Mus musculus Pramel25 (PRAME like 25) [A2A8N2]

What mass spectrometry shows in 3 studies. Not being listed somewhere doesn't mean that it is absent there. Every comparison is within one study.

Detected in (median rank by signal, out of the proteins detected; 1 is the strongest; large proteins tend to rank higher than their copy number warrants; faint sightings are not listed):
- oocytes and preimplantation embryos	#760 of 2600 (1 study)
- morula	#1000 of 3300 (1 study)
- full-grown oocytes	#1300 of 4200 (1 study)

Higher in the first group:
- oocytes isolated from mouse ovaries; postnatal day 10 vs day 5: 2.7× (n=6)
- oocytes isolated from mouse ovaries; postnatal day 15 vs day 10: 3.1× (n=6)

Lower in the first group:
- oocyte-like cells (mini-oocytes) induced in culture from mouse embryonic stem cells vs fully grown oocytes collected from ovaries of mice; 4F mini-oocytes (day 21) vs in vivo fully grown oocytes: quantified only in In vivo oocytes (n=3)
- oocyte-like cells (mini-oocytes) induced in culture from mouse embryonic stem cells vs fully grown oocytes collected from ovaries of mice; 8F mini-oocytes (day 21) vs in vivo fully grown oocytes: quantified only in In vivo oocytes (n=3)